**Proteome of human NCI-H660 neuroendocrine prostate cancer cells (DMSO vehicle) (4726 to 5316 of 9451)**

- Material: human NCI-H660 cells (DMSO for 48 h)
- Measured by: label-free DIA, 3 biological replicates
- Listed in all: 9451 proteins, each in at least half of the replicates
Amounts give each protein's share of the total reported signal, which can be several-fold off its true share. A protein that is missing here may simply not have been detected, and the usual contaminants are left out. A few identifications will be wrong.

rank	gene	accession	abundance (ppm)	seen_in
4726	CLDND1	Q9NY35	22	3/3
4727	FYN	P06241	22	3/3
4728	IFT140	Q96RY7	22	3/3
4729	RLF	Q13129	22	3/3
4730	TXNL4A	P83876	22	3/3
4731	RABL2B	Q9UNT1	22	3/3
4732	SLC5A3	P53794	22	3/3
4733	ECD	O95905	22	3/3
4734	NEK6	Q9HC98	22	3/3
4735	FBXO45	P0C2W1	22	3/3
4736	IFRD2	Q12894	22	3/3
4737	PATZ1	Q9HBE1	22	3/3
4738	FUNDC1	Q8IVP5	22	3/3
4739	COMMD9	Q9P000	22	3/3
4740	PDPK1	O15530	22	3/3
4741	CALCOCO1	Q9P1Z2	22	3/3
4742	SFXN2	Q96NB2	22	3/3
4743	CXCR4	P61073	22	3/3
4744	EPHB2	P29323	22	3/3
4745	POLR3E	Q9NVU0	22	3/3
4746	APLP1	P51693	22	3/3
4747	TERF1	P54274	22	3/3
4748	SLX9	Q9NSI2	22	3/3
4749	NOS1AP	O75052	22	3/3
4750	RPS6KB1	P23443	22	3/3
4751	ITSN1	Q15811	22	3/3
4752	CD109	Q6YHK3	22	3/3
4753	SGO2	Q562F6	22	3/3
4754	SMPDL3B	Q92485	22	3/3
4755	ARHGEF10	O15013	22	3/3
4756	TARBP1	Q13395	22	3/3
4757	CRACDL	Q6NV74	22	3/3
4758	ABCC1	P33527	22	3/3
4759	ATP9B	O43861	22	3/3
4760	TMEM219	Q86XT9	22	3/3
4761	FTL	P02792	22	3/3
4762	RNGTT	O60942	22	3/3
4763	CAMK2B	Q13554	22	3/3
4764	RAD9A	Q99638	22	3/3
4765	MAD2L1	Q13257	22	3/3
4766	WWOX	Q9NZC7	22	3/3
4767	RABGAP1L	Q5R372	22	3/3
4768	XYLB	O75191	22	3/3
4769	NME6	O75414	22	3/3
4770	GTF2A1	P52655	22	3/3
4771	FAM8A1	Q9UBU6	22	3/3
4772	DGLUCY	Q7Z3D6	22	3/3
4773	SLC67A1	Q96BI1	22	3/3
4774	SCAMP1	O15126	22	3/3
4775	RTF1	Q92541	22	3/3
4776	BABAM1	Q9NWV8	21	3/3
4777	SPAG7	O75391	21	3/3
4778	TRIP4	Q15650	21	3/3
4779	LATS1	O95835	21	3/3
4780	SCRN3	Q0VDG4	21	3/3
4781	LMOD1	P29536	21	3/3
4782	IFIT5	Q13325	21	3/3
4783	B4GALT3	O60512	21	3/3
4784	ELOVL1	Q9BW60	21	3/3
4785	EXOG	Q9Y2C4	21	3/3
4786	CDH1	P12830	21	3/3
4787	PARVA	Q9NVD7	21	3/3
4788	RHBDD3	Q9Y3P4	21	3/3
4789	HDGFL3	Q9Y3E1	21	3/3
4790	ELF1	P32519	21	3/3
4791	RUNDC1	Q96C34	21	3/3
4792	MIB1	Q86YT6	21	3/3
4793	SLC30A6	Q6NXT4	21	3/3
4794	SLC4A2	P04920	21	3/3
4795	SESN2	P58004	21	3/3
4796	SLC7A11	Q9UPY5	21	3/3
4797	ELAPOR2	A8MWY0	21	3/3
4798	RSL24D1	Q9UHA3	21	3/3
4799	BID	P55957	21	3/3
4800	FBLN1	P23142	21	3/3
4801	GOLGA5	Q8TBA6	21	3/3
4802	CPN1	P15169	21	3/3
4803	RPS6KA4	O75676	21	3/3
4804	CHMP5	Q9NZZ3	21	3/3
4805	TARBP2	Q15633	21	3/3
4806	ERO1B	Q86YB8	21	3/3
4807	TIMM29	Q9BSF4	21	3/3
4808	IMPACT	Q9P2X3	21	3/3
4809	BLOC1S6	Q9UL45	21	3/3
4810	ARL6IP4	Q66PJ3	21	3/3
4811	STAP2	Q9UGK3	21	3/3
4812	TLCD4	Q96MV1	21	3/3
4813	MRPS21	P82921	21	3/3
4814	RAB34	Q9BZG1	21	3/3
4815	PPP1R2	P41236	21	3/3
4816	PCLAF	Q15004	21	3/3
4817	TBP	P20226	21	3/3
4818	ITSN2	Q9NZM3	21	3/3
4819	MED27	Q6P2C8	21	3/3
4820	PUM2	Q8TB72	21	3/3
4821	AATF	Q9NY61	21	3/3
4822	LRRC8E	Q6NSJ5	21	3/3
4823	LYSMD2	Q8IV50	21	3/3
4824	KMT5C	Q86Y97	21	3/3
4825	MFSD3	Q96ES6	21	3/3
4826	KCNK3	O14649	21	3/3
4827	PALM2AKAP2	Q9Y2D5	21	3/3
4828	GPALPP1	Q8IXQ4	21	3/3
4829	VPS26B	Q4G0F5	21	3/3
4830	MRTFB	Q9ULH7	21	3/3
4831	MRPL55	Q7Z7F7	21	3/3
4832	WDFY1	Q8IWB7	21	3/3
4833	PPP1R16A	Q96I34	21	3/3
4834	SEZ6L2	Q6UXD5	21	3/3
4835	SNX30	Q5VWJ9	21	3/3
4836	KANSL2	Q9H9L4	21	3/3
4837	EFCAB14	O75071	21	3/3
4838	QSER1	Q2KHR3	21	3/3
4839	CUTC	Q9NTM9	21	3/3
4840	WDR54	Q9H977	21	3/3
4841	L3MBTL4	Q8NA19	21	3/3
4842	NR3C1	P04150	21	3/3
4843	POLG	P54098	21	3/3
4844	LPL	P06858	21	3/3
4845	CLCN7	P51798	21	3/3
4846	ZBTB20	Q9HC78	21	3/3
4847	ZMIZ1	Q9ULJ6	21	3/3
4848	SIPA1L2	Q9P2F8	21	3/3
4849	DNAJB6	O75190	21	3/3
4850	MAP3K7	O43318	21	3/3
4851	CEP78	Q5JTW2	21	3/3
4852	DTX3	Q8N9I9	21	3/3
4853	RIPK2	O43353	21	3/3
4854	EEA1	Q15075	21	3/3
4855	TACC3	Q9Y6A5	21	3/3
4856	TRIM32	Q13049	21	3/3
4857	VANGL1	Q8TAA9	21	3/3
4858	AKAP9	Q99996	21	3/3
4859	NDUFV3	P56181	21	3/3
4860	VPS4A	Q9UN37	21	3/3
4861	MUL1	Q969V5	21	3/3
4862	URB2	Q14146	21	3/3
4863	ZNF146	Q15072	21	3/3
4864	LIPG	Q9Y5X9	21	3/3
4865	CCS	O14618	21	3/3
4866	PSMB10	P40306	21	3/3
4867	RIOK1	Q9BRS2	21	3/3
4868	SYVN1	Q86TM6	21	3/3
4869	PPM1D	O15297	21	3/3
4870	MAN1C1	Q9NR34	21	3/3
4871	FOXD2	O60548	21	3/3
4872	DCAF13	Q9NV06	21	3/3
4873	EOLA1/EOLA2	Q8TE69	21	3/3
4874	CADM1	Q9BY67	21	3/3
4875	RSRC1	Q96IZ7	21	3/3
4876	MALT1	Q9UDY8	21	3/3
4877	GPATCH8	Q9UKJ3	21	3/3
4878	NFASC	O94856	21	3/3
4879	RBM42	Q9BTD8	21	3/3
4880	GATB	O75879	21	3/3
4881	SVIP	Q8NHG7	21	3/3
4882	EIF4EBP2	Q13542	21	3/3
4883	EHMT2	Q96KQ7	21	3/3
4884	AOC1	P19801	21	3/3
4885	PLK1	P53350	21	3/3
4886	HIRA	P54198	21	3/3
4887	CDK5RAP1	Q96SZ6	21	3/3
4888	ICAM1	P05362	21	3/3
4889	CXXC1	Q9P0U4	20	3/3
4890	CORO2B	Q9UQ03	20	3/3
4891	PNPLA6	Q8IY17	20	3/3
4892	MFF	Q9GZY8	20	3/3
4893	CAMSAP1	Q5T5Y3	20	3/3
4894	PTP4A3	O75365	20	3/3
4895	CADM4	Q8NFZ8	20	3/3
4896	ZCCHC4	Q9H5U6	20	3/3
4897	PHRF1	Q9P1Y6	20	3/3
4898	KBTBD4	Q9NVX7	20	3/3
4899	PHF20L1	A8MW92	20	3/3
4900	CISD3	P0C7P0	20	3/3
4901	TMEM223	A0PJW6	20	3/3
4902	ZMYM4	Q5VZL5	20	3/3
4903	UBE2G2	P60604	20	3/3
4904	FAR2	Q96K12	20	3/3
4905	ZNF629	Q9UEG4	20	3/3
4906	SORBS1	Q9BX66	20	3/3
4907	CCDC25	Q86WR0	20	3/3
4908	DAAM1	Q9Y4D1	20	3/3
4909	GRB7	Q14451	20	3/3
4910	AMFR	Q9UKV5	20	3/3
4911	MPPE1	Q53F39	20	3/3
4912	DDX51	Q8N8A6	20	3/3
4913	REPS2	Q8NFH8	20	3/3
4914	SLC25A32	Q9H2D1	20	3/3
4915	PTP4A2	Q12974	20	3/3
4916	CDK19	Q9BWU1	20	3/3
4917	CHMP4C	Q96CF2	20	3/3
4918	HAUS2	Q9NVX0	20	3/3
4919	NECAP1	Q8NC96	20	3/3
4920	TBC1D22A	Q8WUA7	20	3/3
4921	PXDN	Q92626	20	3/3
4922	CDC25C	P30307	20	3/3
4923	METTL14	Q9HCE5	20	3/3
4924	LTV1	Q96GA3	20	3/3
4925	LENG8	Q96PV6	20	3/3
4926	BNIP1	Q12981	20	3/3
4927	KNSTRN	Q9Y448	20	3/3
4928	FIGNL1	Q6PIW4	20	3/3
4929	DMXL2	Q8TDJ6	20	3/3
4930	TWF2	Q6IBS0	20	3/3
4931	SNX18	Q96RF0	20	3/3
4932	MAP2K3	P46734	20	3/3
4933	BTBD17	A6NE02	20	3/3
4934	PPP2R5B	Q15173	20	3/3
4935	RNF14	Q9UBS8	20	3/3
4936	RASA3	Q14644	20	3/3
4937	PDXP	Q96GD0	20	3/3
4938	PHKB	Q93100	20	3/3
4939	SHANK2	Q9UPX8	20	3/3
4940	PIK3CA	P42336	20	3/3
4941	EPN2	O95208	20	3/3
4942	ADCK5	Q3MIX3	20	3/3
4943	RNF170	Q96K19	20	3/3
4944	UPP1	Q16831	20	3/3
4945	DTNB	O60941	20	3/3
4946	HEATR5A	Q86XA9	20	3/3
4947	RIMKLA	Q8IXN7	20	3/3
4948	CLK2	P49760	20	3/3
4949	STRN3	Q13033	20	3/3
4950	NUP42	O15504	20	3/3
4951	NCK2	O43639	20	3/3
4952	UVRAG	Q9P2Y5	20	3/3
4953	PNPLA8	Q9NP80	20	3/3
4954	WDR24	Q96S15	20	3/3
4955	SPTBN2	O15020	20	3/3
4956	MYD88	Q99836	20	3/3
4957	CWC25	Q9NXE8	20	3/3
4958	GON4L	Q3T8J9	20	3/3
4959	HERC2	O95714	20	3/3
4960	INO80	Q9ULG1	20	3/3
4961	FRK	P42685	20	3/3
4962	CDC7	O00311	20	3/3
4963	ZNF14	P17017	20	3/3
4964	GIT2	Q14161	20	3/3
4965	ARID2	Q68CP9	20	3/3
4966	CHAF1A	Q13111	20	3/3
4967	ARHGEF5	Q12774	20	3/3
4968	ERVMER34-1	Q9H9K5	20	3/3
4969	TECPR2	O15040	20	3/3
4970	MCM9	Q9NXL9	20	3/3
4971	RSRC2	Q7L4I2	20	3/3
4972	TOM1L1	O75674	20	3/3
4973	LONP2	Q86WA8	20	3/3
4974	UCK2	Q9BZX2	20	3/3
4975	CRISPLD2	Q9H0B8	20	3/3
4976	IBTK	Q9P2D0	20	3/3
4977	AGA	P20933	20	3/3
4978	PKP4	Q99569	20	3/3
4979	LYSMD1	Q96S90	20	3/3
4980	TRAF6	Q9Y4K3	20	3/3
4981	CCP110	O43303	20	3/3
4982	B4GALT7	Q9UBV7	20	3/3
4983	GUF1	Q8N442	20	3/3
4984	PCTP	Q9UKL6	20	3/3
4985	INTS12	Q96CB8	20	3/3
4986	TP53I3	Q53FA7	19	3/3
4987	FZD1	Q9UP38	19	3/3
4988	HCCS	P53701	19	3/3
4989	GALNT10	Q86SR1	19	3/3
4990	C16orf87	Q6PH81	19	3/3
4991	REEP5	Q00765	19	3/3
4992	TAF4	O00268	19	3/3
4993	TMEM123	Q8N131	19	3/3
4994	FBXO22	Q8NEZ5	19	3/3
4995	GPCPD1	Q9NPB8	19	3/3
4996	MED19	A0JLT2	19	3/3
4997	PAFAH2	Q99487	19	3/3
4998	TELO2	Q9Y4R8	19	3/3
4999	SUPT3H	O75486	19	3/3
5000	NDE1	Q9NXR1	19	3/3
5001	STX4	Q12846	19	3/3
5002	RAD1	O60671	19	3/3
5003	PATJ	Q8NI35	19	3/3
5004	SNX29	Q8TEQ0	19	3/3
5005	LDB1	Q86U70	19	3/3
5006	DYNC2H1	Q8NCM8	19	3/3
5007	ZNHIT3	Q15649	19	3/3
5008	UXS1	Q8NBZ7	19	3/3
5009	SYNJ2BP	P57105	19	3/3
5010	KCT2	Q8NC54	19	3/3
5011	GRAMD4	Q6IC98	19	3/3
5012	SERPINI1	Q99574	19	3/3
5013	TMEM259	Q4ZIN3	19	3/3
5014	CAND2	O75155	19	3/3
5015	IFT80	Q9P2H3	19	3/3
5016	DEPTOR	Q8TB45	19	3/3
5017	RAB30	Q15771	19	3/3
5018	LZIC	Q8WZA0	19	3/3
5019	CNNM4	Q6P4Q7	19	3/3
5020	JMY	Q8N9B5	19	3/3
5021	NOL11	Q9H8H0	19	3/3
5022	TTPAL	Q9BTX7	19	3/3
5023	CHMP6	Q96FZ7	19	3/3
5024	URI1	O94763	19	3/3
5025	DNAJC12	Q9UKB3	19	3/3
5026	TMEM131	Q92545	19	3/3
5027	ZNF430	Q9H8G1	19	3/3
5028	CRBN	Q96SW2	19	3/3
5029	CAMK1D	Q8IU85	19	3/3
5030	COX6A1	P12074	19	3/3
5031	WFS1	O76024	19	3/3
5032	JADE2	Q9NQC1	19	3/3
5033	ANKRD13A	Q8IZ07	19	3/3
5034	AAMP	Q13685	19	3/3
5035	SUV39H2	Q9H5I1	19	3/3
5036	SNAPC4	Q5SXM2	19	3/3
5037	SEPTIN6	Q14141	19	3/3
5038	BPGM	P07738	19	3/3
5039	SIRT2	Q8IXJ6	19	3/3
5040	TAF1	P21675	19	3/3
5041	PPIC	P45877	19	3/3
5042	CUSTOS	Q96C57	19	3/3
5043	MTFR1	Q15390	19	3/3
5044	KIF15	Q9NS87	19	3/3
5045	PIGX	Q8TBF5	19	3/3
5046	SLITRK6	Q9H5Y7	19	3/3
5047	CARMIL1	Q5VZK9	19	3/3
5048	RREB1	Q92766	19	3/3
5049	EXOSC5	Q9NQT4	19	3/3
5050	SMG7	Q92540	19	3/3
5051	TCEAL1	Q15170	19	3/3
5052	SULT2B1	O00204	19	3/3
5053	FCF1	Q9Y324	19	3/3
5054	QPCTL	Q9NXS2	19	3/3
5055	HACL1	Q9UJ83	19	3/3
5056	PCM1	Q15154	19	3/3
5057	BECN1	Q14457	19	3/3
5058	FBXO3	Q9UK99	19	3/3
5059	TADA1	Q96BN2	19	3/3
5060	SPOUT1	Q5T280	19	3/3
5061	ATG16L1	Q676U5	19	3/3
5062	RSF1	Q96T23	19	3/3
5063	MET	P08581	19	3/3
5064	PCYT2	Q99447	19	3/3
5065	GPRIN1	Q7Z2K8	19	3/3
5066	SLC25A51	Q9H1U9	19	3/3
5067	ADCY5	O95622	19	3/3
5068	ZFYVE21	Q9BQ24	19	3/3
5069	ZC3H7A	Q8IWR0	19	3/3
5070	ANGEL2	Q5VTE6	19	3/3
5071	PAN3	Q58A45	19	3/3
5072	RNF149	Q8NC42	19	3/3
5073	RPS19BP1	Q86WX3	19	3/3
5074	FOCAD	Q5VW36	19	3/3
5075	MYO5C	Q9NQX4	19	3/3
5076	TOM1L2	Q6ZVM7	19	3/3
5077	TNS1	Q9HBL0	19	3/3
5078	ACTR6	Q9GZN1	19	3/3
5079	RAC3	P60763	19	3/3
5080	EIF1B	O60739	19	3/3
5081	NTAQ1	Q96HA8	19	3/3
5082	HACE1	Q8IYU2	19	3/3
5083	FASTKD3	Q14CZ7	19	3/3
5084	AP5M1	Q9H0R1	19	3/3
5085	DHX38	Q92620	19	3/3
5086	ARHGAP32	A7KAX9	19	3/3
5087	COG6	Q9Y2V7	19	3/3
5088	STAT6	P42226	19	3/3
5089	GGPS1	O95749	19	3/3
5090	CHD3	Q12873	19	3/3
5091	MLLT11	Q13015	19	3/3
5092	SH2D4A	Q9H788	19	3/3
5093	ERGIC3	Q9Y282	19	3/3
5094	RBM6	P78332	19	3/3
5095	ZFYVE9	O95405	19	3/3
5096	SMUG1	Q53HV7	19	3/3
5097	LAGE3	Q14657	19	3/3
5098	NEO1	Q92859	19	3/3
5099	TRMU	O75648	19	3/3
5100	GSKIP	Q9P0R6	19	3/3
5101	RTN3	O95197	19	3/3
5102	FAM241A	Q8N8J7	19	3/3
5103	KLHL9	Q9P2J3	19	3/3
5104	FBXL4	Q9UKA2	19	3/3
5105	MARF1	Q9Y4F3	19	3/3
5106	GGNBP2	Q9H3C7	19	3/3
5107	WEE1	P30291	19	3/3
5108	CLK4	Q9HAZ1	18	3/3
5109	MICOS13	Q5XKP0	18	3/3
5110	TIMM17B	O60830	18	3/3
5111	AMZ2	Q86W34	18	3/3
5112	WHR1	P49842	18	3/3
5113	VPS39	Q96JC1	18	3/3
5114	TRAPPC2L	Q9UL33	18	3/3
5115	ZMYM2	Q9UBW7	18	3/3
5116	MKRN2	Q9H000	18	3/3
5117	HSPG2	P98160	18	3/3
5118	SASH1	O94885	18	3/3
5119	UTP25	Q68CQ4	18	3/3
5120	SYNE1	Q8NF91	18	3/3
5121	KDM5B	Q9UGL1	18	3/3
5122	CDC34	P49427	18	3/3
5123	COA7	Q96BR5	18	3/3
5124	POLR2F	P61218	18	3/3
5125	DNAL1	Q4LDG9	18	3/3
5126	PTAR1	Q7Z6K3	18	3/3
5127	C1orf122	Q6ZSJ8	18	3/3
5128	OGFOD1	Q8N543	18	3/3
5129	WDFY3	Q8IZQ1	18	3/3
5130	FUT8	Q9BYC5	18	3/3
5131	TMEM186	Q96B77	18	3/3
5132	PLEKHF1	Q96S99	18	3/3
5133	SLC25A23	Q9BV35	18	3/3
5134	PIGM	Q9H3S5	18	3/3
5135	PSRC1	Q6PGN9	18	3/3
5136	MICAL2	O94851	18	3/3
5137	SMIM20	Q8N5G0	18	3/3
5138	SMPD2	O60906	18	3/3
5139	DUS1L	Q6P1R4	18	3/3
5140	MFAP4	P55083	18	3/3
5141	DTX3L	Q8TDB6	18	3/3
5142	RRP36	Q96EU6	18	3/3
5143	MRM2	Q9UI43	18	3/3
5144	PECR	Q9BY49	18	3/3
5145	ELOVL4	Q9GZR5	18	3/3
5146	ERN1	O75460	18	3/3
5147	APBB1	O00213	18	3/3
5148	TAOK2	Q9UL54	18	3/3
5149	BAD	Q92934	18	3/3
5150	TTL	Q8NG68	18	3/3
5151	TRIM39	Q9HCM9	18	3/3
5152	WDR37	Q9Y2I8	18	3/3
5153	POP4	O95707	18	3/3
5154	ZDHHC5	Q9C0B5	18	3/3
5155	APBA1	Q02410	18	3/3
5156	ELAC1	Q9H777	18	3/3
5157	TNK1	Q13470	18	3/3
5158	TM7SF3	Q9NS93	18	3/3
5159	PSEN1	P49768	18	3/3
5160	FAM210A	Q96ND0	18	3/3
5161	CHUK	O15111	18	3/3
5162	USP3	Q9Y6I4	18	3/3
5163	DGUOK	Q16854	18	3/3
5164	HELZ2	Q9BYK8	18	3/3
5165	SMC6	Q96SB8	18	3/3
5166	FOXP1	Q9H334	18	3/3
5167	IREB2	P48200	18	3/3
5168	MAGED4	Q96JG8	18	3/3
5169	GALNT3	Q14435	18	3/3
5170	MEGF9	Q9H1U4	18	3/3
5171	HECA	Q9UBI9	18	3/3
5172	REPIN1	Q9BWE0	18	3/3
5173	ZNF93	P35789	18	3/3
5174	FAM114A1	Q8IWE2	18	3/3
5175	FSD1L	Q9BXM9	18	3/3
5176	SDR39U1	Q9NRG7	18	3/3
5177	C2orf69	Q8N8R5	18	3/3
5178	PHACTR4	Q8IZ21	18	3/3
5179	DMAC2L	Q99766	18	3/3
5180	TTC13	Q8NBP0	18	3/3
5181	RAI1	Q7Z5J4	18	3/3
5182	ZNF646	O15015	18	3/3
5183	NOP14	P78316	18	3/3
5184	KMT2C	Q8NEZ4	18	3/3
5185	SNTA1	Q13424	18	3/3
5186	COMMD6	Q7Z4G1	18	3/3
5187	RAP2C	Q9Y3L5	18	3/3
5188	IRF2BP2	Q7Z5L9	18	3/3
5189	MAGI3	Q5TCQ9	18	3/3
5190	SSNA1	O43805	18	3/3
5191	TOPBP1	Q92547	18	3/3
5192	MRPL51	Q4U2R6	18	3/3
5193	CDK13	Q14004	18	3/3
5194	CNOT6L	Q96LI5	18	3/3
5195	AP3S2	P59780	18	3/3
5196	ZNF445	P59923	18	3/3
5197	MCUR1	Q96AQ8	18	3/3
5198	TUBAL3	A6NHL2	18	3/3
5199	GTF2H2	Q13888	18	3/3
5200	RAPGEF6	Q8TEU7	18	3/3
5201	MRPL54	Q6P161	18	3/3
5202	HEATR6	Q6AI08	18	3/3
5203	SMCR8	Q8TEV9	18	3/3
5204	MPV17	P39210	18	3/3
5205	AIG1	Q9NVV5	18	3/3
5206	GTPBP3	Q969Y2	18	3/3
5207	JUND	P17535	18	3/3
5208	SCD5	Q86SK9	18	3/3
5209	SHPRH	Q149N8	18	3/3
5210	SDK2	Q58EX2	18	3/3
5211	GALT	P07902	18	3/3
5212	UBA5	Q9GZZ9	18	3/3
5213	CLK3	P49761	18	3/3
5214	MARCHF11	A6NNE9	18	3/3
5215	SLC25A20	O43772	18	3/3
5216	TIGAR	Q9NQ88	18	3/3
5217	ZNF330	Q9Y3S2	18	3/3
5218	SLC25A21	Q9BQT8	18	3/3
5219	PAQR4	Q8N4S7	18	3/3
5220	ZNF622	Q969S3	18	3/3
5221	CYP2S1	Q96SQ9	18	3/3
5222	PPIP5K1	Q6PFW1	18	3/3
5223	PIK3R1	P27986	18	3/3
5224	WDR89	Q96FK6	18	3/3
5225	FAM221A	A4D161	18	3/3
5226	SETMAR	Q53H47	18	3/3
5227	INPP4A	Q96PE3	18	3/3
5228	SERPINB7	O75635	18	3/3
5229	GPX2	P18283	18	3/3
5230	PRDM16	Q9HAZ2	18	3/3
5231	SNX11	Q9Y5W9	18	3/3
5232	DNAJB2	P25686	18	3/3
5233	NOP16	Q9Y3C1	18	3/3
5234	MAP4K5	Q9Y4K4	18	3/3
5235	TTC17	Q96AE7	18	3/3
5236	BRWD3	Q6RI45	18	3/3
5237	NSMCE2	Q96MF7	18	3/3
5238	ACBD7	Q8N6N7	18	3/3
5239	MED15	Q96RN5	18	3/3
5240	DDA1	Q9BW61	18	3/3
5241	BBS2	Q9BXC9	18	3/3
5242	MRPS18C	Q9Y3D5	18	3/3
5243	EXO1	Q9UQ84	18	3/3
5244	WDR20	Q8TBZ3	18	3/3
5245	ZMIZ2	Q8NF64	18	3/3
5246	MTR	Q99707	18	3/3
5247	RPP14	O95059	18	3/3
5248	C15orf61	A6NNL5	18	3/3
5249	DMXL1	Q9Y485	18	3/3
5250	SINHCAF	Q9NP50	18	3/3
5251	DIP2C	Q9Y2E4	17	3/3
5252	FBXW11	Q9UKB1	17	3/3
5253	NMT2	O60551	17	3/3
5254	PPP2R3C	Q969Q6	17	3/3
5255	L3MBTL3	Q96JM7	17	3/3
5256	C8orf33	Q9H7E9	17	3/3
5257	SLC30A1	Q9Y6M5	17	3/3
5258	GRTP1	Q5TC63	17	3/3
5259	BLM	P54132	17	3/3
5260	PLD2	O14939	17	3/3
5261	GGA1	Q9UJY5	17	3/3
5262	AMPD2	Q01433	17	3/3
5263	PBX2	P40425	17	3/3
5264	FAAH2	Q6GMR7	17	3/3
5265	CHCHD4	Q8N4Q1	17	3/3
5266	RBMS2	Q15434	17	3/3
5267	NME7	Q9Y5B8	17	3/3
5268	POLE3	Q9NRF9	17	3/3
5269	ALDH16A1	Q8IZ83	17	3/3
5270	ARHGAP29	Q52LW3	17	3/3
5271	ARHGAP35	Q9NRY4	17	3/3
5272	RASAL2	Q9UJF2	17	3/3
5273	ABCA12	Q86UK0	17	3/3
5274	ZC3H8	Q8N5P1	17	3/3
5275	C6orf47	O95873	17	3/3
5276	TAF9B	Q9HBM6	17	3/3
5277	IL10RB	Q08334	17	3/3
5278	NPEPL1	Q8NDH3	17	3/3
5279	CBFA2T2	O43439	17	3/3
5280	PPFIBP2	Q8ND30	17	3/3
5281	FBRS	Q9HAH7	17	3/3
5282	FNDC3A	Q9Y2H6	17	3/3
5283	CYB5R4	Q7L1T6	17	3/3
5284	NOVA1	P51513	17	3/3
5285	TRIP10	Q15642	17	3/3
5286	PRADC1	Q9BSG0	17	3/3
5287	CTSH	P09668	17	3/3
5288	CEP131	Q9UPN4	17	3/3
5289	ARHGEF19	Q8IW93	17	3/3
5290	BMP3	P12645	17	3/3
5291	TSNARE1	Q96NA8	17	3/3
5292	C4A	P0C0L4	17	3/3
5293	MED8	Q96G25	17	3/3
5294	TMEM238	C9JI98	17	3/3
5295	NEPRO	Q6NW34	17	3/3
5296	BRMS1L	Q5PSV4	17	3/3
5297	HMMR	O75330	17	3/3
5298	FAM13A	O94988	17	3/3
5299	MRI1	Q9BV20	17	3/3
5300	DTNBP1	Q96EV8	17	3/3
5301	NCOA2	Q15596	17	3/3
5302	PHAF1	Q9BSU1	17	3/3
5303	NAB2	Q15742	17	3/3
5304	IFT22	Q9H7X7	17	3/3
5305	B3GALT6	Q96L58	17	3/3
5306	NCS1	P62166	17	3/3
5307	CNOT11	Q9UKZ1	17	3/3
5308	MOB2	Q70IA6	17	3/3
5309	CEP76	Q8TAP6	17	3/3
5310	C9orf78	Q9NZ63	17	3/3
5311	CEP72	Q9P209	17	2/3
5312	WRAP73	Q9P2S5	17	3/3
5313	CENPV	Q7Z7K6	17	3/3
5314	RNF220	Q5VTB9	17	3/3
5315	POP7	O75817	17	3/3
5316	NSMCE3	Q96MG7	17	3/3